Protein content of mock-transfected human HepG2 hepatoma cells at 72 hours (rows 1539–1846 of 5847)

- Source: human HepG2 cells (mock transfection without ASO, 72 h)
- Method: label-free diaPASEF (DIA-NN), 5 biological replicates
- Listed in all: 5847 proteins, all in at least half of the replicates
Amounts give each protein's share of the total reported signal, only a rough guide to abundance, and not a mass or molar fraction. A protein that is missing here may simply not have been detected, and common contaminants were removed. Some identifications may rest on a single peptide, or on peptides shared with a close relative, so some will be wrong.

| Gene | Protein name | Amount (%) | Seen in |
| --- | --- | --- | --- |
| RDH13 | Retinol dehydrogenase 13 | 0.012 | 5/5 |
| SNAP23 | Synaptosomal-associated protein 23 | 0.012 | 5/5 |
| ESF1 | ESF1 homolog | 0.012 | 5/5 |
| ROCK2 | Rho-associated protein kinase 2 | 0.012 | 5/5 |
| HMGCS1 | Hydroxymethylglutaryl-CoA synthase, cytoplasmic | 0.012 | 5/5 |
| ATP6V1E1 | V-type proton ATPase subunit E 1 | 0.012 | 5/5 |
| PHF5A | PHD finger-like domain-containing protein 5A | 0.012 | 5/5 |
| NUCB1 | Nucleobindin-1 | 0.012 | 5/5 |
| KPNA5 | Importin subunit alpha-6 | 0.012 | 5/5 |
| PITPNB | Phosphatidylinositol transfer protein beta isoform | 0.012 | 5/5 |
| DNM2 | Dynamin-2 | 0.012 | 5/5 |
| ACTR3B | Actin-related protein 3B | 0.011 | 5/5 |
| CPSF1 | Cleavage and polyadenylation specificity factor subunit 1 | 0.011 | 5/5 |
| SLC30A7 | Zinc transporter 7 | 0.011 | 5/5 |
| MTPN | Myotrophin | 0.011 | 5/5 |
| RBM12B | RNA-binding protein 12B | 0.011 | 5/5 |
| GFUS | GDP-L-fucose synthase | 0.011 | 5/5 |
| TTLL12 | Tubulin--tyrosine ligase-like protein 12 | 0.011 | 5/5 |
| SRP54 | Signal recognition particle subunit SRP54 | 0.011 | 5/5 |
| TSNAX | Translin-associated protein X | 0.011 | 5/5 |
| PAPSS1 | Bifunctional 3'-phosphoadenosine 5'-phosphosulfate synthase 1 | 0.011 | 5/5 |
| CASP3 | Caspase-3 | 0.011 | 5/5 |
| RPL36A | Large ribosomal subunit protein eL42 | 0.011 | 5/5 |
| NDUFA6 | NADH dehydrogenase [ubiquinone] 1 alpha subcomplex subunit 6 | 0.011 | 5/5 |
| ANXA11 | Annexin A11 | 0.011 | 5/5 |
| LGALS3BP | Galectin-3-binding protein | 0.011 | 5/5 |
| SRP72 | Signal recognition particle subunit SRP72 | 0.011 | 5/5 |
| KLC4 | Kinesin light chain 4 | 0.011 | 5/5 |
| JAGN1 | Protein jagunal homolog 1 | 0.011 | 5/5 |
| AIFM2 | Ferroptosis suppressor protein 1 | 0.011 | 5/5 |
| RCN2 | Reticulocalbin-2 | 0.011 | 5/5 |
| AQR | RNA helicase aquarius | 0.011 | 5/5 |
| AMPD2 | AMP deaminase 2 | 0.011 | 5/5 |
| CDH2 | Cadherin-2 | 0.011 | 5/5 |
| HK2 | Hexokinase-2 | 0.011 | 5/5 |
| HEXA | Beta-hexosaminidase subunit alpha | 0.011 | 5/5 |
| FKBP5 | Peptidyl-prolyl cis-trans isomerase FKBP5 | 0.011 | 5/5 |
| COPS2 | COP9 signalosome complex subunit 2 | 0.011 | 5/5 |
| COA6 | Cytochrome c oxidase assembly factor 6 homolog | 0.011 | 5/5 |
| ALKBH2 | DNA oxidative demethylase ALKBH2 | 0.011 | 5/5 |
| ARL6IP5 | PRA1 family protein 3 | 0.011 | 5/5 |
| MAP2K1 | Dual specificity mitogen-activated protein kinase kinase 1 | 0.011 | 5/5 |
| PDHX | Pyruvate dehydrogenase protein X component, mitochondrial | 0.011 | 5/5 |
| PRP4K | Serine/threonine-protein kinase PRP4 homolog | 0.011 | 5/5 |
| NDUFS5 | NADH dehydrogenase [ubiquinone] iron-sulfur protein 5 | 0.011 | 5/5 |
| EDC4 | Enhancer of mRNA-decapping protein 4 | 0.011 | 5/5 |
| CAB39 | Calcium-binding protein 39 | 0.011 | 5/5 |
| AP2M1 | AP-2 complex subunit mu | 0.011 | 5/5 |
| DYNC1LI1 | Cytoplasmic dynein 1 light intermediate chain 1 | 0.011 | 5/5 |
| HSP90AB4P | Putative heat shock protein HSP 90-beta 4 | 0.011 | 4/5 |
| DAG1 | Dystroglycan 1 | 0.011 | 5/5 |
| PFKP | ATP-dependent 6-phosphofructokinase, platelet type | 0.011 | 5/5 |
| PNN | Pinin | 0.011 | 5/5 |
| PNPT1 | Polyribonucleotide nucleotidyltransferase 1, mitochondrial | 0.011 | 5/5 |
| VPS29 | Vacuolar protein sorting-associated protein 29 | 0.011 | 5/5 |
| SELENBP1 | Methanethiol oxidase | 0.011 | 5/5 |
| GLRX5 | Glutaredoxin-related protein 5, mitochondrial | 0.011 | 5/5 |
| LUC7L2 | Putative RNA-binding protein Luc7-like 2 | 0.011 | 5/5 |
| TLN2 | Talin-2 | 0.011 | 5/5 |
| PAIP1 | Polyadenylate-binding protein-interacting protein 1 | 0.011 | 5/5 |
| DUSP3 | Dual specificity protein phosphatase 3 | 0.011 | 5/5 |
| PROSER1 | Proline and serine-rich protein 1 | 0.011 | 4/5 |
| SUPV3L1 | ATP-dependent RNA helicase SUPV3L1, mitochondrial | 0.011 | 5/5 |
| VAMP2 | Vesicle-associated membrane protein 2 | 0.011 | 5/5 |
| FNTA | Protein farnesyltransferase/geranylgeranyltransferase type-1 subunit alpha | 0.011 | 5/5 |
| CEMIP2 | Cell surface hyaluronidase CEMIP2 | 0.011 | 5/5 |
| MYH9 | Myosin-9 | 0.011 | 5/5 |
| WARS1 | Tryptophan--tRNA ligase, cytoplasmic | 0.011 | 5/5 |
| NOMO1 | BOS complex subunit NOMO1 | 0.011 | 5/5 |
| DLG1 | Disks large homolog 1 | 0.011 | 5/5 |
| GSTT1 | Glutathione S-transferase theta-1 | 0.011 | 5/5 |
| PCYT1A | Choline-phosphate cytidylyltransferase A | 0.011 | 5/5 |
| ECPAS | Proteasome adapter and scaffold protein ECM29 | 0.011 | 5/5 |
| NAA50 | N-alpha-acetyltransferase 50 | 0.011 | 5/5 |
| MTREX | Exosome RNA helicase MTR4 | 0.011 | 5/5 |
| NOL11 | Nucleolar protein 11 | 0.011 | 5/5 |
| TPD52 | Tumor protein D52 | 0.011 | 5/5 |
| STAT1 | Signal transducer and activator of transcription 1-alpha/beta | 0.011 | 5/5 |
| CDK11B | Cyclin-dependent kinase 11B | 0.011 | 5/5 |
| EPS15L1 | Epidermal growth factor receptor substrate 15-like 1 | 0.011 | 5/5 |
| ATP1A2 | Sodium/potassium-transporting ATPase subunit alpha-2 | 0.011 | 5/5 |
| GSN | Gelsolin | 0.011 | 5/5 |
| MMAB | Corrinoid adenosyltransferase MMAB | 0.011 | 5/5 |
| NUP155 | Nuclear pore complex protein Nup155 | 0.011 | 5/5 |
| NOP9 | Nucleolar protein 9 | 0.011 | 5/5 |
| MT-ND2 | NADH-ubiquinone oxidoreductase chain 2 | 0.011 | 5/5 |
| C11orf68 | UPF0696 protein C11orf68 | 0.011 | 5/5 |
| DDX46 | Probable ATP-dependent RNA helicase DDX46 | 0.011 | 5/5 |
| HAT1 | Histone acetyltransferase type B catalytic subunit | 0.011 | 5/5 |
| RRP12 | RRP12-like protein | 0.011 | 5/5 |
| SEC24A | Protein transport protein Sec24A | 0.011 | 5/5 |
| MRPL46 | Large ribosomal subunit protein mL46 | 0.011 | 5/5 |
| MRPS27 | Small ribosomal subunit protein mS27 | 0.011 | 5/5 |
| TFB1M | Dimethyladenosine transferase 1, mitochondrial | 0.011 | 5/5 |
| UFL1 | E3 UFM1-protein ligase 1 | 0.011 | 5/5 |
| TOMM20 | Mitochondrial import receptor subunit TOM20 homolog | 0.011 | 4/5 |
| NDUFA8 | NADH dehydrogenase [ubiquinone] 1 alpha subcomplex subunit 8 | 0.011 | 5/5 |
| WBP4 | WW domain-binding protein 4 | 0.011 | 5/5 |
| ADISSP | Adipose-secreted signaling protein | 0.011 | 5/5 |
| CEBPB | CCAAT/enhancer-binding protein beta | 0.011 | 5/5 |
| MRPL45 | Large ribosomal subunit protein mL45 | 0.011 | 5/5 |
| LAMA5 | Laminin subunit alpha-5 | 0.011 | 5/5 |
| GRB2 | Growth factor receptor-bound protein 2 | 0.011 | 5/5 |
| SLC4A1AP | Kanadaptin | 0.011 | 5/5 |
| PRPF3 | U4/U6 small nuclear ribonucleoprotein Prp3 | 0.011 | 5/5 |
| ACTN2 | Alpha-actinin-2 | 0.011 | 5/5 |
| SERPINB9 | Serpin B9 | 0.011 | 5/5 |
| RO60 | RNA-binding protein RO60 | 0.011 | 5/5 |
| UCHL5 | Ubiquitin carboxyl-terminal hydrolase isozyme L5 | 0.011 | 5/5 |
| CKAP5 | Cytoskeleton-associated protein 5 | 0.011 | 5/5 |
| CTBP2 | C-terminal-binding protein 2 | 0.011 | 5/5 |
| PTP4A2 | Protein tyrosine phosphatase type IVA 2 | 0.011 | 5/5 |
| NOB1 | RNA-binding protein NOB1 | 0.011 | 5/5 |
| NCBP2 | Nuclear cap-binding protein subunit 2 | 0.011 | 5/5 |
| STRN3 | Striatin-3 | 0.011 | 5/5 |
| SEC24D | Protein transport protein Sec24D | 0.011 | 5/5 |
| TUBB8B | Tubulin beta 8B | 0.011 | 5/5 |
| TJP2 | Tight junction protein 2 | 0.011 | 5/5 |
| PAK3 | Serine/threonine-protein kinase PAK 3 | 0.011 | 5/5 |
| MRPL22 | Large ribosomal subunit protein uL22m | 0.011 | 5/5 |
| OCIAD1 | OCIA domain-containing protein 1 | 0.011 | 5/5 |
| SNX3 | Sorting nexin-3 | 0.011 | 5/5 |
| HSD17B7 | 3-keto-steroid reductase/17-beta-hydroxysteroid dehydrogenase 7 | 0.011 | 5/5 |
| SRSF4 | Serine/arginine-rich splicing factor 4 | 0.011 | 5/5 |
| MRPS2 | Small ribosomal subunit protein uS2m | 0.011 | 5/5 |
| UBA5 | Ubiquitin-like modifier-activating enzyme 5 | 0.011 | 5/5 |
| XPOT | Exportin-T | 0.011 | 5/5 |
| CPLX2 | Complexin-2 | 0.011 | 5/5 |
| PIPSL | Putative PIP5K1A and PSMD4-like protein | 0.011 | 5/5 |
| TRA2A | Transformer-2 protein homolog alpha | 0.011 | 5/5 |
| DDX23 | Probable ATP-dependent RNA helicase DDX23 | 0.011 | 5/5 |
| STX7 | Syntaxin-7 | 0.011 | 5/5 |
| ISYNA1 | Inositol-3-phosphate synthase 1 | 0.011 | 5/5 |
| RAP2C | Ras-related protein Rap-2c | 0.011 | 5/5 |
| FN3K | Fructosamine-3-kinase | 0.01 | 5/5 |
| NAGK | N-acetyl-D-glucosamine kinase | 0.01 | 5/5 |
| PACSIN3 | Protein kinase C and casein kinase substrate in neurons protein 3 | 0.01 | 5/5 |
| ETHE1 | Persulfide dioxygenase ETHE1, mitochondrial | 0.01 | 5/5 |
| FAM3C | Protein FAM3C | 0.01 | 5/5 |
| MRPL43 | Large ribosomal subunit protein mL43 | 0.01 | 5/5 |
| MRPS17 | Small ribosomal subunit protein uS17m | 0.01 | 5/5 |
| MCM4 | DNA replication licensing factor MCM4 | 0.01 | 5/5 |
| NIFK | MKI67 FHA domain-interacting nucleolar phosphoprotein | 0.01 | 5/5 |
| NDUFA5 | NADH dehydrogenase [ubiquinone] 1 alpha subcomplex subunit 5 | 0.01 | 5/5 |
| NIP7 | 60S ribosome subunit biogenesis protein NIP7 homolog | 0.01 | 5/5 |
| AP3B1 | AP-3 complex subunit beta-1 | 0.01 | 5/5 |
| SEPTIN2 | Septin-2 | 0.01 | 5/5 |
| MARCKSL1 | MARCKS-related protein | 0.01 | 5/5 |
| LAMTOR1 | Ragulator complex protein LAMTOR1 | 0.01 | 5/5 |
| PRPSAP1 | Phosphoribosyl pyrophosphate synthase-associated protein 1 | 0.01 | 5/5 |
| UQCR11 | Cytochrome b-c1 complex subunit 10 | 0.01 | 5/5 |
| NQO2 | Ribosyldihydronicotinamide dehydrogenase [quinone] | 0.01 | 5/5 |
| TM9SF1 | Transmembrane 9 superfamily member 1 | 0.01 | 5/5 |
| DDX54 | ATP-dependent RNA helicase DDX54 | 0.01 | 5/5 |
| TRMT112 | Multifunctional methyltransferase subunit TRM112-like protein | 0.01 | 5/5 |
| LYAR | Cell growth-regulating nucleolar protein | 0.01 | 5/5 |
| MAIP1 | m-AAA protease-interacting protein 1, mitochondrial | 0.01 | 5/5 |
| UBA3 | NEDD8-activating enzyme E1 catalytic subunit | 0.01 | 5/5 |
| HBS1L | HBS1-like protein | 0.01 | 5/5 |
| FAM162A | Protein FAM162A | 0.01 | 5/5 |
| TBCB | Tubulin-folding cofactor B | 0.01 | 5/5 |
| MTARC2 | Mitochondrial amidoxime reducing component 2 | 0.01 | 5/5 |
| SUGT1 | Protein SGT1 homolog | 0.01 | 5/5 |
| TWF2 | Twinfilin-2 | 0.01 | 5/5 |
| GOLPH3 | Golgi phosphoprotein 3 | 0.01 | 5/5 |
| RCN1 | Reticulocalbin-1 | 0.01 | 5/5 |
| ADPRS | ADP-ribosylhydrolase ARH3 | 0.01 | 5/5 |
| MRPL9 | Large ribosomal subunit protein bL9m | 0.01 | 5/5 |
| SEC11C | Signal peptidase complex catalytic subunit SEC11C | 0.01 | 5/5 |
| PTCD3 | Small ribosomal subunit protein mS39 | 0.01 | 5/5 |
| EIF4A2 | Eukaryotic initiation factor 4A-II | 0.01 | 5/5 |
| GOPC | Golgi-associated PDZ and coiled-coil motif-containing protein | 0.01 | 5/5 |
| MRPL54 | Large ribosomal subunit protein mL54 | 0.01 | 5/5 |
| HSPA4L | Heat shock 70 kDa protein 4L | 0.01 | 5/5 |
| LARS2 | Leucine--tRNA ligase, mitochondrial | 0.01 | 5/5 |
| SYMPK | Symplekin | 0.01 | 5/5 |
| UQCRFS1 | Cytochrome b-c1 complex subunit Rieske, mitochondrial | 0.01 | 5/5 |
| TOP2A | DNA topoisomerase 2-alpha | 0.01 | 5/5 |
| SEC63 | Translocation protein SEC63 homolog | 0.01 | 5/5 |
| LIMS1 | LIM and senescent cell antigen-like-containing domain protein 1 | 0.01 | 5/5 |
| DYNC1I2 | Cytoplasmic dynein 1 intermediate chain 2 | 0.01 | 5/5 |
| LAMB1 | Laminin subunit beta-1 | 0.01 | 5/5 |
| ATAD3A | ATPase family AAA domain-containing protein 3A | 0.01 | 5/5 |
| DR1 | Protein Dr1 | 0.01 | 5/5 |
| MRPL24 | Large ribosomal subunit protein uL24m | 0.01 | 5/5 |
| CCDC86 | Coiled-coil domain-containing protein 86 | 0.01 | 5/5 |
| GTF2F2 | General transcription factor IIF subunit 2 | 0.01 | 5/5 |
| MTAP | S-methyl-5'-thioadenosine phosphorylase | 0.01 | 5/5 |
| NUDT3 | Diphosphoinositol polyphosphate phosphohydrolase 1 | 0.01 | 5/5 |
| RFC4 | Replication factor C subunit 4 | 0.01 | 5/5 |
| PLOD1 | Procollagen-lysine,2-oxoglutarate 5-dioxygenase 1 | 0.01 | 5/5 |
| PDCD11 | Protein RRP5 homolog | 0.01 | 5/5 |
| SPATS2L | SPATS2-like protein | 0.01 | 5/5 |
| FAF2 | FAS-associated factor 2 | 0.01 | 5/5 |
| TMX3 | Protein disulfide-isomerase TMX3 | 0.01 | 5/5 |
| RAE1 | mRNA export factor RAE1 | 0.01 | 5/5 |
| REEP6 | Receptor expression-enhancing protein 6 | 0.01 | 5/5 |
| CARM1 | Histone-arginine methyltransferase CARM1 | 0.01 | 5/5 |
| CDK1 | Cyclin-dependent kinase 1 | 0.01 | 5/5 |
| ARFGAP2 | ADP-ribosylation factor GTPase-activating protein 2 | 0.01 | 5/5 |
| EIF2A | Eukaryotic translation initiation factor 2A | 0.01 | 5/5 |
| NHP2 | H/ACA ribonucleoprotein complex subunit 2 | 0.01 | 5/5 |
| PEF1 | Peflin | 0.01 | 5/5 |
| RPS15 | Small ribosomal subunit protein uS19 | 0.01 | 5/5 |
| AKR1E2 | 1,5-anhydro-D-fructose reductase | 0.01 | 5/5 |
| RABGGTA | Geranylgeranyl transferase type-2 subunit alpha | 0.0099 | 5/5 |
| RRP1B | Ribosomal RNA processing protein 1 homolog B | 0.0099 | 5/5 |
| RBM28 | RNA-binding protein 28 | 0.0099 | 5/5 |
| EPCAM | Epithelial cell adhesion molecule | 0.0099 | 5/5 |
| HMOX2 | Heme oxygenase 2 | 0.0099 | 5/5 |
| GNB2 | Guanine nucleotide-binding protein G(I)/G(S)/G(T) subunit beta-2 | 0.0099 | 5/5 |
| PPIH | Peptidyl-prolyl cis-trans isomerase H | 0.0099 | 5/5 |
| MT-CO1 | Cytochrome c oxidase subunit 1 | 0.0099 | 5/5 |
| RBM14 | RNA-binding protein 14 | 0.0099 | 5/5 |
| THOP1 | Thimet oligopeptidase | 0.0099 | 5/5 |
| SHTN1 | Shootin-1 | 0.0099 | 5/5 |
| CTSC | Dipeptidyl peptidase 1 | 0.0099 | 5/5 |
| FIP1L1 | Pre-mRNA 3'-end-processing factor FIP1 | 0.0099 | 5/5 |
| THBS1 | Thrombospondin-1 | 0.0099 | 5/5 |
| NOL7 | U3 small nucleolar RNA-associated protein NOL7 | 0.0099 | 5/5 |
| ENPP1 | Ectonucleotide pyrophosphatase/phosphodiesterase family member 1 | 0.0099 | 5/5 |
| ACBD3 | Golgi resident protein GCP60 | 0.0098 | 5/5 |
| NTPCR | Cancer-related nucleoside-triphosphatase | 0.0098 | 5/5 |
| DIS3 | Exosome complex exonuclease RRP44 | 0.0098 | 5/5 |
| ADAR | Double-stranded RNA-specific adenosine deaminase | 0.0098 | 5/5 |
| LSM12 | Protein LSM12 | 0.0098 | 5/5 |
| TMED7 | Transmembrane emp24 domain-containing protein 7 | 0.0098 | 5/5 |
| GATD3B | Glutamine amidotransferase-like class 1 domain-containing protein 3B, mitochondrial | 0.0098 | 5/5 |
| AP3D1 | AP-3 complex subunit delta-1 | 0.0098 | 5/5 |
| MRPS31 | Small ribosomal subunit protein mS31 | 0.0098 | 5/5 |
| MYO18A | Unconventional myosin-XVIIIa | 0.0098 | 5/5 |
| FKBP9 | Peptidyl-prolyl cis-trans isomerase FKBP9 | 0.0098 | 5/5 |
| RTN3 | Reticulon-3 | 0.0098 | 5/5 |
| MRPL37 | Large ribosomal subunit protein mL37 | 0.0098 | 5/5 |
| HSPB1 | Heat shock protein beta-1 | 0.0098 | 5/5 |
| PPIL4 | Peptidyl-prolyl cis-trans isomerase-like 4 | 0.0098 | 5/5 |
| TCAF1 | TRPM8 channel-associated factor 1 | 0.0097 | 5/5 |
| SUMF2 | Inactive C-alpha-formylglycine-generating enzyme 2 | 0.0097 | 5/5 |
| CHMP1A | Charged multivesicular body protein 1a | 0.0097 | 5/5 |
| NIT1 | Deaminated glutathione amidase | 0.0097 | 5/5 |
| TBL3 | Transducin beta-like protein 3 | 0.0097 | 5/5 |
| PTMS | Parathymosin | 0.0097 | 5/5 |
| ASCC3 | Activating signal cointegrator 1 complex subunit 3 | 0.0097 | 5/5 |
| RAB2A | Ras-related protein Rab-2A | 0.0097 | 5/5 |
| ZNRD2 | Protein ZNRD2 | 0.0097 | 5/5 |
| NUBP2 | Cytosolic Fe-S cluster assembly factor NUBP2 | 0.0097 | 5/5 |
| THOC5 | THO complex subunit 5 | 0.0096 | 5/5 |
| EPHB2 | Ephrin type-B receptor 2 | 0.0096 | 5/5 |
| ERG28 | Ergosterol biosynthetic protein 28 homolog | 0.0096 | 5/5 |
| MVK | Mevalonate kinase | 0.0096 | 5/5 |
| RANBP3 | Ran-binding protein 3 | 0.0096 | 5/5 |
| MTX1 | Metaxin-1 | 0.0096 | 5/5 |
| CHORDC1 | Cysteine and histidine-rich domain-containing protein 1 | 0.0096 | 5/5 |
| FRYL | Protein furry homolog-like | 0.0096 | 5/5 |
| JAM3 | Junctional adhesion molecule C | 0.0096 | 5/5 |
| RPA1 | Replication protein A 70 kDa DNA-binding subunit | 0.0096 | 5/5 |
| QPCTL | Glutaminyl-peptide cyclotransferase-like protein | 0.0096 | 5/5 |
| SLC35B2 | Adenosine 3'-phospho 5'-phosphosulfate transporter 1 | 0.0096 | 5/5 |
| DCTN3 | Dynactin subunit 3 | 0.0096 | 5/5 |
| SEC62 | Translocation protein SEC62 | 0.0096 | 5/5 |
| MRPL48 | Large ribosomal subunit protein mL48 | 0.0096 | 5/5 |
| TRIM27 | Zinc finger protein RFP | 0.0096 | 5/5 |
| COX7A2L | Cytochrome c oxidase subunit 7A2-like, mitochondrial | 0.0096 | 5/5 |
| MRPL57 | Large ribosomal subunit protein mL63 | 0.0096 | 5/5 |
| TXNL1 | Thioredoxin-like protein 1 | 0.0096 | 5/5 |
| PQBP1 | Polyglutamine-binding protein 1 | 0.0096 | 5/5 |
| PRPF38A | Pre-mRNA-splicing factor 38A | 0.0095 | 5/5 |
| NDUFB11 | NADH dehydrogenase [ubiquinone] 1 beta subcomplex subunit 11, mitochondrial | 0.0095 | 5/5 |
| NT5E | 5'-nucleotidase | 0.0095 | 5/5 |
| CD46 | Membrane cofactor protein | 0.0095 | 5/5 |
| FBLN1 | Fibulin-1 | 0.0095 | 5/5 |
| EBP | 3-beta-hydroxysteroid-Delta(8),Delta(7)-isomerase | 0.0095 | 5/5 |
| IRF2BP1 | Interferon regulatory factor 2-binding protein 1 | 0.0095 | 5/5 |
| ERLEC1 | Endoplasmic reticulum lectin 1 | 0.0095 | 5/5 |
| HMGCS2 | Hydroxymethylglutaryl-CoA synthase, mitochondrial | 0.0095 | 5/5 |
| GNAI2 | Guanine nucleotide-binding protein G(i) subunit alpha-2 | 0.0095 | 5/5 |
| MRPS26 | Small ribosomal subunit protein mS26 | 0.0095 | 5/5 |
| DDI2 | Protein DDI1 homolog 2 | 0.0095 | 5/5 |
| KRR1 | KRR1 small subunit processome component homolog | 0.0095 | 5/5 |
| COTL1 | Coactosin-like protein | 0.0095 | 5/5 |
| URM1 | Ubiquitin-related modifier 1 | 0.0095 | 5/5 |
| OSBPL9 | Oxysterol-binding protein-related protein 9 | 0.0094 | 5/5 |
| GNA11 | Guanine nucleotide-binding protein subunit alpha-11 | 0.0094 | 5/5 |
| UQCC2 | Ubiquinol-cytochrome c reductase complex assembly factor 2 | 0.0094 | 5/5 |
| NAA15 | N-alpha-acetyltransferase 15, NatA auxiliary subunit | 0.0094 | 5/5 |
| ITGA2 | Integrin alpha-2 | 0.0094 | 5/5 |
| SMARCA5 | SWI/SNF-related matrix-associated actin-dependent regulator of chromatin subfamily A member 5 | 0.0094 | 5/5 |
| COPS6 | COP9 signalosome complex subunit 6 | 0.0094 | 5/5 |
| DCTN1 | Dynactin subunit 1 | 0.0094 | 5/5 |
| ILKAP | Integrin-linked kinase-associated serine/threonine phosphatase 2C | 0.0094 | 5/5 |
| RNMT | mRNA cap guanine-N(7) methyltransferase | 0.0094 | 5/5 |
| AGK | Acylglycerol kinase, mitochondrial | 0.0094 | 5/5 |
| AFDN | Afadin | 0.0094 | 5/5 |
| CDK5RAP3 | CDK5 regulatory subunit-associated protein 3 | 0.0094 | 5/5 |
| CRYL1 | Lambda-crystallin homolog | 0.0093 | 5/5 |
| COX19 | Cytochrome c oxidase assembly protein COX19 | 0.0093 | 5/5 |
| MIEN1 | Migration and invasion enhancer 1 | 0.0093 | 5/5 |
| UCK2 | Uridine-cytidine kinase 2 | 0.0093 | 5/5 |
| WDR36 | WD repeat-containing protein 36 | 0.0093 | 5/5 |
| CMTR1 | Cap-specific mRNA (nucleoside-2'-O-)-methyltransferase 1 | 0.0093 | 5/5 |
| RTCA | RNA 3'-terminal phosphate cyclase | 0.0093 | 5/5 |
| RFC5 | Replication factor C subunit 5 | 0.0093 | 5/5 |
| PAFAH1B1 | Platelet-activating factor acetylhydrolase IB subunit beta | 0.0093 | 5/5 |
| RPIA | Ribose-5-phosphate isomerase | 0.0093 | 5/5 |
| IRGQ | Immunity-related GTPase family Q protein | 0.0093 | 5/5 |
| TPP2 | Tripeptidyl-peptidase 2 | 0.0093 | 5/5 |
| KYNU | Kynureninase | 0.0092 | 5/5 |
| MAOA | Amine oxidase [flavin-containing] A | 0.0092 | 5/5 |